Tubulin alpha-1A chain (TUBA1A), Sus scrofa

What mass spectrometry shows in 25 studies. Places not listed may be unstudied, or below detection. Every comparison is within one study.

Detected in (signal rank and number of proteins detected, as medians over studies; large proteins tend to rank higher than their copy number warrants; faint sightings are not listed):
  artery [no. 10 of 2100 (1 study)]
  pituitary gland [no. 22 of 6400 (1 study)]
  distal colon [no. 23 of 3200 (1 study)]
  stomach pylorus [no. 36 of 3000 (1 study)]
  jejunum [no. 55 of 3500 (1 study)]
  stomach fundus [no. 47 of 2400 (1 study)]
  duodenum [no. 58 of 3500 (1 study)]
  anterior pituitary cells [no. 79 of 6400 (1 study)]
  ileum [no. 63 of 3300 (1 study)]
  caudate nucleus [no. 79 of 5100 (1 study)]
  oocytes [no. 48 of 1700 (1 study)]
  cecum [no. 74 of 3500 (1 study)]
  cerebral cortex [no. 86 of 4600 (1 study)]
  proximal colon [no. 95 of 3500 (1 study)]
  heart [no. 89 of 2400 (1 study)]
  lung [no. 270 of 4200 (2 studies, 48 to 500)]
  heart [no. 230 of 1400 (1 study)]
  breast [no. 410 of 2200 (1 study)]
  cerebrospinal fluid [no. 290 of 740 (1 study)]
  longissimus dorsi muscle [no. 780 of 5100 (1 study)]
  jejunum (Sus scrofa domesticus with Porcine epidemic diarrhea virus) [no. 420 of 1300 (1 study)]
  lung lower lobe [no. 680 of 3200 (1 study)]
  lung upper lobe [no. 680 of 2900 (1 study)]
  endometrium [no. 1000 of 5100 (1 study)]
  sperm [no. 610 of 1800 (1 study)]
  granulosa cells [no. 950 of 3700 (2 studies, 10 to 1900)]
  airway leukocytes [no. 770 of 2400 (1 study)]
  jejunum [no. 640 of 1300 (1 study)]
  pancreas [no. 1600 of 6500 (2 studies, 1300 to 1900)]
  vocal fold [no. 790 of 1600 (1 study)]
  heart left ventricle [no. 740 of 1300 (1 study)]
  pancreatic ductal organoids [no. 3700 of 8300 (1 study)]

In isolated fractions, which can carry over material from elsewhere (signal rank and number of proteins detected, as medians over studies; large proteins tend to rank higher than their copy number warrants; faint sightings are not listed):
  artery, decellularized extracellular matrix [no. 6 of 2400 (1 study)]
  gastric parietal cells, tubulovesicles [no. 71 of 2400 (1 study)]
  gastric parietal cells, stimulation-associated vesicles [no. 77 of 2400 (1 study)]
  kidney, cytosol [no. 99 of 1600 (1 study)]
  stomach, decellularized extracellular matrix [no. 140 of 660 (1 study)]
  breast, decellularized extracellular matrix [no. 220 of 1300 (1 study)]
  liver, microsomes [no. 360 of 1800 (1 study)]
  liver, cytosol [no. 370 of 1300 (1 study)]

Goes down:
  6 months vs 0 months old, large-body Lijiang pigs [longissimus dorsi muscle of large-body Lijiang pigs]: 3.3x (n=3)
  6 months vs 0 months old, small-body Lijiang pigs [longissimus dorsi muscle of small-body Lijiang pigs]: 2.6x (n=3)